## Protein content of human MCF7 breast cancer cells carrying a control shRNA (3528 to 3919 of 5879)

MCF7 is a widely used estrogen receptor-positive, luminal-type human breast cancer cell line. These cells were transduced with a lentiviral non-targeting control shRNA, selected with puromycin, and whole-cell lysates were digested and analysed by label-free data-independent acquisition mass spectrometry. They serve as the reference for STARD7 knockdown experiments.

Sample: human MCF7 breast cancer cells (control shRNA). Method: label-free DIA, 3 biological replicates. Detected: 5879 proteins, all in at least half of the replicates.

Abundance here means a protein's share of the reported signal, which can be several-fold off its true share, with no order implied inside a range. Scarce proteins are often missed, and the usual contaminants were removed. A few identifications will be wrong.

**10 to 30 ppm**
• AARS2, Alanine--tRNA ligase, mitochondrial [Q5JTZ9]
• ABCB6, ATP-binding cassette sub-family B member 6 [Q9NP58]
• ADAM15, Disintegrin and metalloproteinase domain-containing protein 15 [Q13444]
• ADARB1, Double-stranded RNA-specific editase 1 [P78563]
• ADGRG6, Adhesion G-protein coupled receptor G6 [Q86SQ4]
• AGO3, Protein argonaute-3 [Q9H9G7]
• AKAP9, A-kinase anchor protein 9 [Q99996]
• ALKBH4, Alpha-ketoglutarate-dependent dioxygenase alkB homolog 4 [Q9NXW9]
• AMFR, E3 ubiquitin-protein ligase AMFR [Q9UKV5]
• ANKRD17, Ankyrin repeat domain-containing protein 17 [O75179]
• ANO10, Anoctamin-10 [Q9NW15]
• AP2A2, AP-2 complex subunit alpha-2 [O94973]
• APOL2, Apolipoprotein L2 [Q9BQE5]
• ARF5, ADP-ribosylation factor 5 [P84085]
• ARL15, ADP-ribosylation factor-like protein 15 [Q9NXU5]
• ARL8A, ADP-ribosylation factor-like protein 8A [Q96BM9]
• ARRDC1, Arrestin domain-containing protein 1 [Q8N5I2]
• ASPSCR1, Tether containing UBX domain for GLUT4 [Q9BZE9]
• ASXL2, Putative Polycomb group protein ASXL2 [Q76L83]
• ATG16L1, Autophagy-related protein 16-1 [Q676U5]
• ATG9A, Autophagy-related protein 9A [Q7Z3C6]
• ATP11C, Phospholipid-transporting ATPase IG [Q8NB49]
• ATP2B4, Plasma membrane calcium-transporting ATPase 4 [P23634]
• B4GALT1, Beta-1,4-galactosyltransferase 1 [P15291]
• BABAM2, BRISC and BRCA1-A complex member 2 [Q9NXR7]
• BCL7C, B-cell CLL/lymphoma 7 protein family member C [Q8WUZ0]
• BLOC1S1, Biogenesis of lysosome-related organelles complex 1 subunit 1 [P78537]
• BLTP3B, Bridge-like lipid transfer protein family member 3B [A0JNW5]
• BORCS7, BLOC-1-related complex subunit 7 [Q96B45]
• BORCS8, BLOC-1-related complex subunit 8 [Q96FH0]
• BRF1, Transcription factor IIIB 90 kDa subunit [Q92994]
• BRWD1, Bromodomain and WD repeat-containing protein 1 [Q9NSI6]
• BUD13, BUD13 homolog [Q9BRD0]
• C11orf68, UPF0696 protein C11orf68 [Q9H3H3]
• C18orf21, UPF0711 protein C18orf21 [Q32NC0]
• C1orf52, UPF0690 protein C1orf52 [Q8N6N3]
• C6orf132, Uncharacterized protein C6orf132 [Q5T0Z8]
• CAMK2D, Calcium/calmodulin-dependent protein kinase type II subunit delta [Q13557]
• CAMK2G, Calcium/calmodulin-dependent protein kinase type II subunit gamma [Q13555]
• CAP2, Adenylyl cyclase-associated protein 2 [P40123]
• CAPG, Macrophage-capping protein [P40121]
• CASZ1, Zinc finger protein castor homolog 1 [Q86V15]
• CCDC117, Coiled-coil domain-containing protein 117 [Q8IWD4]
• CCDC127, Coiled-coil domain-containing protein 127 [Q96BQ5]
• CCDC174, Coiled-coil domain-containing protein 174 [Q6PII3]
• CCDC85B, Coiled-coil domain-containing protein 85B [Q15834]
• CDC34, Ubiquitin-conjugating enzyme E2 R1 [P49427]
• CDC42SE1, CDC42 small effector protein 1 [Q9NRR8]
• CDC42SE2, CDC42 small effector protein 2 [Q9NRR3]
• CDCA5, Sororin [Q96FF9]
• CDYL, Chromodomain Y-like protein [Q9Y232]
• CEBPB, CCAAT/enhancer-binding protein beta [P17676]
• CELSR1, Cadherin EGF LAG seven-pass G-type receptor 1 [Q9NYQ6]
• CENPB, Major centromere autoantigen B [P07199]
• CENPV, Centromere protein V [Q7Z7K6]
• CEP43, Centrosomal protein 43 [O95684]
• CHD6, Chromodomain-helicase-DNA-binding protein 6 [Q8TD26]
• CHD8, Chromodomain-helicase-DNA-binding protein 8 [Q9HCK8]
• CHMP6, Charged multivesicular body protein 6 [Q96FZ7]
• CHPT1, Cholinephosphotransferase 1 [Q8WUD6]
• CLDN6, Claudin-6 [P56747]
• CMBL, Carboxymethylenebutenolidase homolog [Q96DG6]
• COBL, Protein cordon-bleu [O75128]
• COG2, Conserved oligomeric Golgi complex subunit 2 [Q14746]
• COMMD10, COMM domain-containing protein 10 [Q9Y6G5]
• COMMD6, COMM domain-containing protein 6 [Q7Z4G1]
• COPS2, COP9 signalosome complex subunit 2 [P61201]
• COPS6, COP9 signalosome complex subunit 6 [Q7L5N1]
• CORO2A, Coronin-2A [Q92828]
• CREBBP, CREB-binding protein [Q92793]
• CRIPT, Cysteine-rich PDZ-binding protein [Q9P021]
• CUL4A, Cullin-4A [Q13619]
• CUL4B, Cullin-4B [Q13620]
• CWC25, Pre-mRNA-splicing factor CWC25 homolog [Q9NXE8]
• CWF19L1, CWF19-like protein 1 [Q69YN2]
• DBR1, Lariat debranching enzyme [Q9UK59]
• DCAF5, DDB1- and CUL4-associated factor 5 [Q96JK2]
• DCAKD, Dephospho-CoA kinase domain-containing protein [Q8WVC6]
• DCUN1D1, DCN1-like protein 1 [Q96GG9]
• DDX55, ATP-dependent RNA helicase DDX55 [Q8NHQ9]
• DERA, Deoxyribose-phosphate aldolase [Q9Y315]
• DGCR8, Microprocessor complex subunit DGCR8 [Q8WYQ5]
• DHPS, Deoxyhypusine synthase [P49366]
• DHRS1, Dehydrogenase/reductase SDR family member 1 [Q96LJ7]
• DHRS13, Dehydrogenase/reductase SDR family member 13 [Q6UX07]
• DHX29, ATP-dependent RNA helicase DHX29 [Q7Z478]
• DIP2B, Disco-interacting protein 2 homolog B [Q9P265]
• DIS3L2, DIS3-like exonuclease 2 [Q8IYB7]
• DMAC2, Distal membrane-arm assembly complex protein 2 [Q9NW81]
• DNAJC11, DnaJ homolog subfamily C member 11 [Q9NVH1]
• DNAJC25, DnaJ homolog subfamily C member 25 [Q9H1X3]
• DOCK7, Dedicator of cytokinesis protein 7 [Q96N67]
• DPYSL5, Dihydropyrimidinase-related protein 5 [Q9BPU6]
• EEF1E1, Eukaryotic translation elongation factor 1 epsilon-1 [O43324]
• EEF2K, Eukaryotic elongation factor 2 kinase [O00418]
• EIF1, Eukaryotic translation initiation factor 1 [P41567]
• EIF2D, Eukaryotic translation initiation factor 2D [P41214]
• ELAC2, Zinc phosphodiesterase ELAC protein 2 [Q9BQ52]
• ELF1, ETS-related transcription factor Elf-1 [P32519]
• ENO2, Gamma-enolase [P09104]
• ENPP1, Ectonucleotide pyrophosphatase/phosphodiesterase family member 1 [P22413]
• EP300, Histone acetyltransferase p300 [Q09472]
• EPS15, Epidermal growth factor receptor substrate 15 [P42566]
• ERAP1, Endoplasmic reticulum aminopeptidase 1 [Q9NZ08]
• ERBIN, Erbin [Q96RT1]
• ERCC4, DNA repair endonuclease XPF [Q92889]
• FAM114A1, Protein NOXP20 [Q8IWE2]
• FAM32A, Protein FAM32A [Q9Y421]
• FAM83D, Protein FAM83D [Q9H4H8]
• FAM89B, Leucine repeat adapter protein 25 [Q8N5H3]
• FAM8A1, Protein FAM8A1 [Q9UBU6]
• FBRS, Probable fibrosin-1 [Q9HAH7]
• FBXO11, F-box only protein 11 [Q86XK2]
• FDPS, Farnesyl pyrophosphate synthase [P14324]
• FKBP11, Peptidyl-prolyl cis-trans isomerase FKBP11 [Q9NYL4]
• FN3KRP, Ketosamine-3-kinase [Q9HA64]
• FNBP1L, Formin-binding protein 1-like [Q5T0N5]
• FRYL, Protein furry homolog-like [O94915]
• GLE1, mRNA export factor GLE1 [Q53GS7]
• GNG12, Guanine nucleotide-binding protein G(I)/G(S)/G(O) subunit gamma-12 [Q9UBI6]
• GPC6, Glypican-6 [Q9Y625]
• GPR107, Protein GPR107 [Q5VW38]
• GRAMD1A, Protein Aster-A [Q96CP6]
• GRAMD4, GRAM domain-containing protein 4 [Q6IC98]
• GRHL2, Grainyhead-like protein 2 homolog [Q6ISB3]
• GSE1, Genetic suppressor element 1 [Q14687]
• GTPBP6, Putative GTP-binding protein 6 [O43824]
• GULP1, PTB domain-containing engulfment adapter protein 1 [Q9UBP9]
• HERC4, Probable E3 ubiquitin-protein ligase HERC4 [Q5GLZ8]
• HMGA1, High mobility group protein HMG-I/HMG-Y [P17096]
• HOOK2, Protein Hook homolog 2 [Q96ED9]
• HSF1, Heat shock factor protein 1 [Q00613]
• HSPA2, Heat shock-related 70 kDa protein 2 [P54652]
• INCENP, Inner centromere protein [Q9NQS7]
• INPP5K, Inositol polyphosphate 5-phosphatase K [Q9BT40]
• INTS14, Integrator complex subunit 14 [Q96SY0]
• IRF2BP2, Interferon regulatory factor 2-binding protein 2 [Q7Z5L9]
• ITGA6, Integrin alpha-6 [P23229]
• IVNS1ABP, Influenza virus NS1A-binding protein [Q9Y6Y0]
• KANK2, KN motif and ankyrin repeat domain-containing protein 2 [Q63ZY3]
• KANSL1, KAT8 regulatory NSL complex subunit 1 [Q7Z3B3]
• KANSL2, KAT8 regulatory NSL complex subunit 2 [Q9H9L4]
• KDM5C, Lysine-specific demethylase 5C [P41229]
• KIAA1191, Putative monooxygenase p33MONOX [Q96A73]
• KIF14, Kinesin-like protein KIF14 [Q15058]
• KMT2E, Inactive histone-lysine N-methyltransferase 2E [Q8IZD2]
• KTI12, Protein KTI12 homolog [Q96EK9]
• KYNU, Kynureninase [Q16719]
• LDB1, LIM domain-binding protein 1 [Q86U70]
• LDHD, Probable D-lactate dehydrogenase, mitochondrial [Q86WU2]
• LENG1, Leukocyte receptor cluster member 1 [Q96BZ8]
• LIMCH1, LIM and calponin homology domains-containing protein 1 [Q9UPQ0]
• LMX1B, LIM homeobox transcription factor 1-beta [O60663]
• LRRFIP1, Leucine-rich repeat flightless-interacting protein 1 [Q32MZ4]
• LRSAM1, E3 ubiquitin-protein ligase LRSAM1 [Q6UWE0]
• LUZP1, Leucine zipper protein 1 [Q86V48]
• LYPD3, Ly6/PLAUR domain-containing protein 3 [O95274]
• MACO1, Macoilin [Q8N5G2]
• MAP1B, Microtubule-associated protein 1B [P46821]
• MAP2K1, Dual specificity mitogen-activated protein kinase kinase 1 [Q02750]
• MAPT, Microtubule-associated protein tau [P10636]
• MBD1, Methyl-CpG-binding domain protein 1 [Q9UIS9]
• MDN1, Midasin [Q9NU22]
• MEAK7, MTOR-associated protein MEAK7 [Q6P9B6]
• MECP2, Methyl-CpG-binding protein 2 [P51608]
• MED12, Mediator of RNA polymerase II transcription subunit 12 [Q93074]
• MED25, Mediator of RNA polymerase II transcription subunit 25 [Q71SY5]
• METTL26, Methyltransferase-like 26 [Q96S19]
• MGP, Matrix Gla protein [P08493]
• MICALL2, MICAL-like protein 2 [Q8IY33]
• MICOS13, MICOS complex subunit MIC13 [Q5XKP0]
• MICU2, Calcium uptake protein 2, mitochondrial [Q8IYU8]
• MOB4, MOB-like protein phocein [Q9Y3A3]
• MOCS2, Molybdopterin synthase sulfur carrier subunit [O96033]
• MON2, Protein MON2 homolog [Q7Z3U7]
• MPST, 3-mercaptopyruvate sulfurtransferase [P25325]
• MRGBP, MRG/MORF4L-binding protein [Q9NV56]
• MRI1, Methylthioribose-1-phosphate isomerase [Q9BV20]
• MRPS35, Small ribosomal subunit protein mS35 [P82673]
• MTCL2, Microtubule cross-linking factor 2 [O94964]
• MTX2, Metaxin-2 [O75431]
• MYO19, Unconventional myosin-XIX [Q96H55]
• MYO9B, Unconventional myosin-IXb [Q13459]
• NAA25, N-alpha-acetyltransferase 25, NatB auxiliary subunit [Q14CX7]
• NAA38, N-alpha-acetyltransferase 38, NatC auxiliary subunit [Q9BRA0]
• NACC2, Nucleus accumbens-associated protein 2 [Q96BF6]
• NBN, Nibrin [O60934]
• NDC1, Nucleoporin NDC1 [Q9BTX1]
• NDUFAF8, NADH dehydrogenase [ubiquinone] 1 alpha subcomplex assembly factor 8 [A1L188]
• NECAP1, Adaptin ear-binding coat-associated protein 1 [Q8NC96]
• NECTIN4, Nectin-4 [Q96NY8]
• NEDD4L, E3 ubiquitin-protein ligase NEDD4-like [Q96PU5]
• NELFB, Negative elongation factor B [Q8WX92]
• NEO1, Neogenin [Q92859]
• NFATC2, Nuclear factor of activated T-cells, cytoplasmic 2 [Q13469]
• NFIC, Nuclear factor 1 C-type [P08651]
• NKTR, NK-tumor recognition protein [P30414]
• NOC4L, Nucleolar complex protein 4 homolog [Q9BVI4]
• NOL4L, Nucleolar protein 4-like [Q96MY1]
• NOM1, Nucleolar MIF4G domain-containing protein 1 [Q5C9Z4]
• NOTCH3, Neurogenic locus notch homolog protein 3 [Q9UM47]
• NPC1, NPC intracellular cholesterol transporter 1 [O15118]
• NRDC, Nardilysin [O43847]
• NSD3, Histone-lysine N-methyltransferase NSD3 [Q9BZ95]
• NSMCE2, E3 SUMO-protein ligase NSE2 [Q96MF7]
• NUBP2, Cytosolic Fe-S cluster assembly factor NUBP2 [Q9Y5Y2]
• NUMBL, Numb-like protein [Q9Y6R0]
• NUP160, Nuclear pore complex protein Nup160 [Q12769]
• NUP37, Nucleoporin Nup37 [Q8NFH4]
• OXSM, 3-oxoacyl-[acyl-carrier-protein] synthase, mitochondrial [Q9NWU1]
• PARN, Poly(A)-specific ribonuclease PARN [O95453]
• PARS2, Probable proline--tRNA ligase, mitochondrial [Q7L3T8]
• PAXIP1, PAX-interacting protein 1 [Q6ZW49]
• PBK, Lymphokine-activated killer T-cell-originated protein kinase [Q96KB5]
• PBXIP1, Pre-B-cell leukemia transcription factor-interacting protein 1 [Q96AQ6]
• PCF11, Pre-mRNA cleavage complex 2 protein Pcf11 [O94913]
• PDE4DIP, Myomegalin [Q5VU43]
• PDK3, [Pyruvate dehydrogenase (acetyl-transferring)] kinase isozyme 3, mitochondrial [Q15120]
• PDPK1, 3-phosphoinositide-dependent protein kinase 1 [O15530]
• PDZD11, PDZ domain-containing protein 11 [Q5EBL8]
• PHF3, PHD finger protein 3 [Q92576]
• PHLDA3, Pleckstrin homology-like domain family A member 3 [Q9Y5J5]
• PHYH, Phytanoyl-CoA dioxygenase, peroxisomal [O14832]
• PI4K2A, Phosphatidylinositol 4-kinase type 2-alpha [Q9BTU6]
• PIAS4, E3 SUMO-protein ligase PIAS4 [Q8N2W9]
• PIP5K1A, Phosphatidylinositol 4-phosphate 5-kinase type-1 alpha [Q99755]
• PITPNA, Phosphatidylinositol transfer protein alpha isoform [Q00169]
• PLAA, Phospholipase A-2-activating protein [Q9Y263]
• PLD3, 5'-3' exonuclease PLD3 [Q8IV08]
• PLEKHA5, Pleckstrin homology domain-containing family A member 5 [Q9HAU0]
• PLXND1, Plexin-D1 [Q9Y4D7]
• PMF1, Polyamine-modulated factor 1 [Q6P1K2]
• POLA2, DNA polymerase alpha subunit B [Q14181]
• POLD4, DNA polymerase delta subunit 4 [Q9HCU8]
• POLE, DNA polymerase epsilon catalytic subunit A [Q07864]
• POLG, DNA polymerase subunit gamma-1 [P54098]
• POLR2C, DNA-directed RNA polymerase II subunit RPB3 [P19387]
• POLR3F, DNA-directed RNA polymerase III subunit RPC6 [Q9H1D9]
• PPFIBP1, Liprin-beta-1 [Q86W92]
• PPME1, Protein phosphatase methylesterase 1 [Q9Y570]
• PPP1R13B, Apoptosis-stimulating of p53 protein 1 [Q96KQ4]
• PPP1R18, Phostensin [Q6NYC8]
• PPP2R2A, Serine/threonine-protein phosphatase 2A 55 kDa regulatory subunit B alpha isoform [P63151]
• PPP6R3, Serine/threonine-protein phosphatase 6 regulatory subunit 3 [Q5H9R7]
• PRMT3, Protein arginine N-methyltransferase 3 [O60678]
• PSAT1, Phosphoserine aminotransferase [Q9Y617]
• PSMG1, Proteasome assembly chaperone 1 [O95456]
• PTCD1, Pentatricopeptide repeat-containing protein 1, mitochondrial [O75127]
• PTGFRN, Prostaglandin F2 receptor negative regulator [Q9P2B2]
• PTMS, Parathymosin [P20962]
• PUDP, Pseudouridine-5'-phosphatase [Q08623]
• PWWP2A, PWWP domain-containing protein 2A [Q96N64]
• PXN, Paxillin [P49023]
• PYGO2, Pygopus homolog 2 [Q9BRQ0]
• QRSL1, Glutamyl-tRNA(Gln) amidotransferase subunit A, mitochondrial [Q9H0R6]
• RAB27B, Ras-related protein Rab-27B [O00194]
• RAB2A, Ras-related protein Rab-2A [P61019]
• RABEP2, Rab GTPase-binding effector protein 2 [Q9H5N1]
• RALA, Ras-related protein Ral-A [P11233]
• RALGAPA2, Ral GTPase-activating protein subunit alpha-2 [Q2PPJ7]
• RANBP3, Ran-binding protein 3 [Q9H6Z4]
• RAP2C, Ras-related protein Rap-2c [Q9Y3L5]
• RAPGEF6, Rap guanine nucleotide exchange factor 6 [Q8TEU7]
• RARS2, Probable arginine--tRNA ligase, mitochondrial [Q5T160]
• RB1, Retinoblastoma-associated protein [P06400]
• RBFOX2, RNA binding protein fox-1 homolog 2 [O43251]
• RBM47, RNA-binding protein 47 [A0AV96]
• RDH11, Retinol dehydrogenase 11 [Q8TC12]
• RECQL4, ATP-dependent DNA helicase Q4 [O94761]
• RET, Proto-oncogene tyrosine-protein kinase receptor Ret [P07949]
• RHBDD2, Rhomboid domain-containing protein 2 [Q6NTF9]
• RHOD, Rho-related GTP-binding protein RhoD [O00212]
• RHOG, Rho-related GTP-binding protein RhoG [P84095]
• RHPN1, Rhophilin-1 [Q8TCX5]
• RIPK2, Receptor-interacting serine/threonine-protein kinase 2 [O43353]
• RNF113A, E3 ubiquitin-protein ligase RNF113A [O15541]
• RNF2, E3 ubiquitin-protein ligase RING2 [Q99496]
• RNF223, RING finger protein 223 [E7ERA6]
• RNF25, E3 ubiquitin-protein ligase RNF25 [Q96BH1]
• RNF41, E3 ubiquitin-protein ligase NRDP1 [Q9H4P4]
• RNGTT, mRNA-capping enzyme [O60942]
• ROCK1, Rho-associated protein kinase 1 [Q13464]
• RP9, Retinitis pigmentosa 9 protein [Q8TA86]
• RPL36A, Large ribosomal subunit protein eL42 [P83881]
• RPP21, Ribonuclease P protein subunit p21 [Q9H633]
• RRP8, Ribosomal RNA-processing protein 8 [O43159]
• RTKN, Rhotekin [Q9BST9]
• RUSC1, AP-4 complex accessory subunit RUSC1 [Q9BVN2]
• RWDD4, RWD domain-containing protein 4 [Q6NW29]
• SAPCD2, Suppressor APC domain-containing protein 2 [Q86UD0]
• SCD, Stearoyl-CoA desaturase [O00767]
• SCML2, Sex comb on midleg-like protein 2 [Q9UQR0]
• SDC1, Syndecan-1 [P18827]
• SEC23B, Protein transport protein Sec23B [Q15437]
• SENP1, Sentrin-specific protease 1 [Q9P0U3]
• SERPINB6, Serpin B6 [P35237]
• SETD3, Actin-histidine N-methyltransferase [Q86TU7]
• SETDB1, Histone-lysine N-methyltransferase SETDB1 [Q15047]
• SEZ6L2, Seizure 6-like protein 2 [Q6UXD5]
• SGMS1, Phosphatidylcholine:ceramide cholinephosphotransferase 1 [Q86VZ5]
• SH3BP1, SH3 domain-binding protein 1 [Q9Y3L3]
• SH3BP4, SH3 domain-binding protein 4 [Q9P0V3]
• SIAE, Sialate O-acetylesterase [Q9HAT2]
• SIDT2, SID1 transmembrane family member 2 [Q8NBJ9]
• SIRT1, NAD-dependent protein deacetylase sirtuin-1 [Q96EB6]
• SIRT6, NAD-dependent protein deacylase sirtuin-6 [Q8N6T7]
• SLC19A1, Reduced folate transporter [P41440]
• SLC43A2, Large neutral amino acids transporter small subunit 4 [Q8N370]
• SLC4A7, Sodium bicarbonate cotransporter 3 [Q9Y6M7]
• SLC9A8, Sodium/hydrogen exchanger 8 [Q9Y2E8]
• SLMAP, Sarcolemmal membrane-associated protein [Q14BN4]
• SMAP2, Stromal membrane-associated protein 2 [Q8WU79]
• SNRNP48, U11/U12 small nuclear ribonucleoprotein 48 kDa protein [Q6IEG0]
• SPCS3, Signal peptidase complex subunit 3 [P61009]
• SPIN1, Spindlin-1 [Q9Y657]
• SPTLC2, Serine palmitoyltransferase 2 [O15270]
• SRCAP, Helicase SRCAP [Q6ZRS2]
• SRXN1, Sulfiredoxin-1 [Q9BYN0]
• SSR3, Translocon-associated protein subunit gamma [Q9UNL2]
• SSU72, RNA polymerase II subunit A C-terminal domain phosphatase SSU72 [Q9NP77]
• ST14, Suppressor of tumorigenicity 14 protein [Q9Y5Y6]
• ST8SIA4, CMP-N-acetylneuraminate-poly-alpha-2,8-sialyltransferase [Q92187]
• STAT1, Signal transducer and activator of transcription 1-alpha/beta [P42224]
• STAT3, Signal transducer and activator of transcription 3 [P40763]
• STAU2, Double-stranded RNA-binding protein Staufen homolog 2 [Q9NUL3]
• STK4, Serine/threonine-protein kinase 4 [Q13043]
• STX10, Syntaxin-10 [O60499]
• SUOX, Sulfite oxidase, mitochondrial [P51687]
• SYTL5, Synaptotagmin-like protein 5 [Q8TDW5]
• TAF6L, TAF6-like RNA polymerase II p300/CBP-associated factor-associated factor 65 kDa subunit 6L [Q9Y6J9]
• TASP1, Threonine aspartase 1 [Q9H6P5]
• TBC1D10B, TBC1 domain family member 10B [Q4KMP7]
• TBC1D15, TBC1 domain family member 15 [Q8TC07]
• TBC1D5, TBC1 domain family member 5 [Q92609]
• TBC1D9B, TBC1 domain family member 9B [Q66K14]
• TDRD5, Tudor domain-containing protein 5 [Q8NAT2]
• TFB1M, Dimethyladenosine transferase 1, mitochondrial [Q8WVM0]
• THOP1, Thimet oligopeptidase [P52888]
• TIMM9, Mitochondrial import inner membrane translocase subunit Tim9 [Q9Y5J7]
• TK1, Thymidine kinase, cytosolic [P04183]
• TLK2, Serine/threonine-protein kinase tousled-like 2 [Q86UE8]
• TM7SF2, Delta(14)-sterol reductase TM7SF2 [O76062]
• TMEM192, Transmembrane protein 192 [Q8IY95]
• TMLHE, Trimethyllysine dioxygenase, mitochondrial [Q9NVH6]
• TMT1B, Thiol S-methyltransferase TMT1B [Q6UX53]
• TP53BP1, TP53-binding protein 1 [Q12888]
• TP53I11, Tumor protein p53-inducible protein 11 [O14683]
• TRIM4, E3 ubiquitin-protein ligase TRIM4 [Q9C037]
• TRIOBP, TRIO and F-actin-binding protein [Q9H2D6]
• TRMT5, tRNA (guanine(37)-N(1))-methyltransferase [Q32P41]
• TTC13, Tetratricopeptide repeat protein 13 [Q8NBP0]
• TUT1, Speckle targeted PIP5K1A-regulated poly(A) polymerase [Q9H6E5]
• TWF2, Twinfilin-2 [Q6IBS0]
• UBAP2, Ubiquitin-associated protein 2 [Q5T6F2]
• UBE2K, Ubiquitin-conjugating enzyme E2 K [P61086]
• UBE2O, (E3-independent) E2 ubiquitin-conjugating enzyme [Q9C0C9]
• UBR3, E3 ubiquitin-protein ligase UBR3 [Q6ZT12]
• UBR4, E3 ubiquitin-protein ligase UBR4 [Q5T4S7]
• UBTD1, Ubiquitin domain-containing protein 1 [Q9HAC8]
• UCK1, Uridine-cytidine kinase 1 [Q9HA47]
• USP3, Ubiquitin carboxyl-terminal hydrolase 3 [Q9Y6I4]
• USP36, Ubiquitin carboxyl-terminal hydrolase 36 [Q9P275]
• UTP11, Probable U3 small nucleolar RNA-associated protein 11 [Q9Y3A2]
• UTP15, U3 small nucleolar RNA-associated protein 15 homolog [Q8TED0]
• UTP4, U3 small nucleolar RNA-associated protein 4 homolog [Q969X6]
• VCPIP1, Deubiquitinating protein VCPIP1 [Q96JH7]
• VIPAS39, Spermatogenesis-defective protein 39 homolog [Q9H9C1]
• VPS11, Vacuolar protein sorting-associated protein 11 homolog [Q9H270]
• VPS18, Vacuolar protein sorting-associated protein 18 homolog [Q9P253]
• VPS28, Vacuolar protein sorting-associated protein 28 homolog [Q9UK41]
• VPS53, Vacuolar protein sorting-associated protein 53 homolog [Q5VIR6]
• VRK3, Serine/threonine-protein kinase VRK3 [Q8IV63]
• WDR13, WD repeat-containing protein 13 [Q9H1Z4]
• WDR89, WD repeat-containing protein 89 [Q96FK6]
• YIPF3, Protein YIPF3 [Q9GZM5]
• YIPF6, Protein YIPF6 [Q96EC8]
• ZBTB7A, Zinc finger and BTB domain-containing protein 7A [O95365]
• ZC3H7A, Zinc finger CCCH domain-containing protein 7A [Q8IWR0]
• ZDHHC13, Palmitoyltransferase ZDHHC13 [Q8IUH4]
• ZFAND1, AN1-type zinc finger protein 1 [Q8TCF1]
• ZFYVE21, Zinc finger FYVE domain-containing protein 21 [Q9BQ24]
• ZHX1, Zinc fingers and homeoboxes protein 1 [Q9UKY1]
• ZMYND11, Zinc finger MYND domain-containing protein 11 [Q15326]
• ZNF280C, Zinc finger protein 280C [Q8ND82]
• ZNF292, Zinc finger protein 292 [O60281]
• ZNF346, Zinc finger protein 346 [Q9UL40]
• ZNF443, Zinc finger protein 443 [Q9Y2A4]
• ZNF609, Zinc finger protein 609 [O15014]
• ZNF668, Zinc finger protein 668 [Q96K58]
• ZNF740, Zinc finger protein 740 [Q8NDX6]
• ZNF813, Zinc finger protein 813 [Q6ZN06]
• ZNHIT6, Box C/D snoRNA protein 1 [Q9NWK9]